## Rras – Ras-related protein R-Ras, Rattus norvegicus

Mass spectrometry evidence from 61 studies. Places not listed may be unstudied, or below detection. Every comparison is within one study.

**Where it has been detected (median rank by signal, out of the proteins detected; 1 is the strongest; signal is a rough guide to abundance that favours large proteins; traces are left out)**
  glomerulus: #270 of 6200 (1 study)
  bone marrow mesenchymal stromal cells: #530 of 7300 (1 study)
  lung: #480 of 5100 (3 studies, 340 to 510)
  atrial cardiomyocytes: #680 of 4400 (1 study)
  biotube graft: #410 of 1600 (1 study)
  kidney tubules: #850 of 5900 (1 study)
  NR8383 cells: #720 of 3700 (2 studies, 640 to 800)
  colon: #570 of 1800 (1 study)
  kidney: #1100 of 5100 (5 studies, 780 to 2700)
  cardiac fibroblasts: #850 of 2800 (1 study)
  spleen: #860 of 2600 (1 study)
  trigeminal ganglion: #1200 of 4800 (1 study)
  urine: #750 of 1900 (1 study)
  brain: #960 of 2800 (3 studies, 740 to 2100)
  cochlea: #820 of 2000 (1 study)
  cardiomyocytes: #1100 of 3500 (4 studies, 730 to 1200)
  heart ventricle: #880 of 2100 (1 study)
  heart: #1200 of 4200 (9 studies, middle half 830 to 2000)
  NR8383 macrophages: #700 of 1300 (1 study)
  spinal cord: #1500 of 5500 (4 studies, 660 to 4400)
  cardiomyocyte-neuron co-culture: #1000 of 2500 (1 study)
  C6 cells: #770 of 1300 (1 study)
  submandibular gland: #1600 of 4700 (1 study)
  testis: #1200 of 2900 (3 studies, 1000 to 1800)
  skeletal muscle: #1200 of 2600 (2 studies)
  neurointermediate lobe of pituitary: #2000 of 7000 (1 study)
  liver: #1600 of 3500 (7 studies, 1100 to 2400)
  heart left ventricle: #1600 of 3300 (4 studies, 640 to 2200)
  medial prefrontal cortex: #1900 of 4500 (1 study)
  right ventricle: #2100 of 5300 (1 study)
  left ventricle: #2100 of 5400 (1 study)
  left atrium: #2300 of 5600 (1 study)
  right atrium: #2300 of 5700 (1 study)
  primary hepatocytes: #1500 of 2200 (1 study)
  cultured neuronal cells: #2600 of 6300 (1 study)
  hippocampus: #3000 of 8000 (3 studies, 1700 to 3400)
  INS-1 832/13 cells: #2000 of 3200 (1 study)
  lateral septum: #2200 of 3800 (1 study)
  cerebral cortex: #2500 of 3900 (1 study)
  frontal cortex: #3100 of 5800 (2 studies)
  INS-1E cells: #4300 of 10000 (1 study)

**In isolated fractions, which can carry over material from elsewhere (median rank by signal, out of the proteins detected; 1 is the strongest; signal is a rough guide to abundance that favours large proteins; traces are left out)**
  L6 myoblasts, membranes: #670 of 6200 (1 study)
  INS-1E cells, nucleus: #2500 of 9300 (1 study)
  INS-1E cells, membranes: #2500 of 9300 (1 study)

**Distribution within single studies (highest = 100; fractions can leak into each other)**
  lung 100, brain 49, kidney 38, heart 30, down to skeletal muscle 12
  lung 100, kidney 50, skeletal muscle 33, testis 22
  microvascular fragment spheroids 100, angiotumoroids 92, tumor cell spheroids 40
  fractions of INS-1E cells: nucleus 100, membranes 89, whole 39

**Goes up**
  angiotumoroid (tumor cells plus microvascular fragments) vs tumor cell spheroid — angiotumoroids of primary rat breast tumor cells co-cultured with adipose-derived microvascular fragments in low-attachment culture vs spheroids of primary rat breast tumor cells grown in low-attachment culture — 2.2x (n=4)
  7-day myotubes vs undifferentiated myoblasts — membrane-enriched fraction of rat L6 myoblast cell line differentiated into myotubes — 1.3x (n=3)
  Tbx18 transduction vs GFP transduction — neonatal rat ventricular myocytes in culture — 1.3x (n=5)
  VAMP7 knockout vs wild type — secreted proteins in the culture medium of rat PC12 cells — 3.2x (n=3)

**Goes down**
  TNBS-induced ulcerative colitis vs untreated control — colon tissue of rats — 1.6x (n=3)
  3D spheroid culture vs 2D monolayer culture — primary cells from DMBA-induced mammary tumours of female Wistar rats, expanded in culture — 1.5x (n=5)

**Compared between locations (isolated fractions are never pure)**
  membrane fraction vs total lysate — Rattus norvegicus INS-1E cells — 1.7x higher (n=3)
  nucleus vs total lysate — Rattus norvegicus INS-1E cells — 2.3x higher (n=3)
  kidney vs lung — Rattus norvegicus — 2.4x lower (n=8, technical repeats)
  tubules vs glomeruli, after ex vivo perifusion — Rattus norvegicus — 3.5x lower (n=3)
  liver vs brain — Rattus norvegicus — 3.2x lower (n=8, technical repeats)
  lung vs kidney — Rattus norvegicus — 1.9x higher (n=4)
  skeletal muscle vs heart — Rattus norvegicus — 2x lower (n=8, technical repeats)
  testis vs kidney — Rattus norvegicus — 2.2x lower (n=4)